GAD Glutamate decarboxylase, Glycine max

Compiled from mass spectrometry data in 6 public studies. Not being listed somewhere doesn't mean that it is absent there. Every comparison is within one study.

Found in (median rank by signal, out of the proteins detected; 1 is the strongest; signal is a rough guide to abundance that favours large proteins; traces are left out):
- root | rank 59 of 5500 (1 study)
- radicle | rank 100 of 3100 (1 study)
- leaf | rank 220 of 1800 (4 studies, 160 to 260)
- leaf (Glycine max with Tetranychus urticae) | rank 250 of 840 (1 study)

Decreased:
- 50 mM CaCl2 vs water, in radicles of germinating soybean seeds: 4.1-fold (n=3)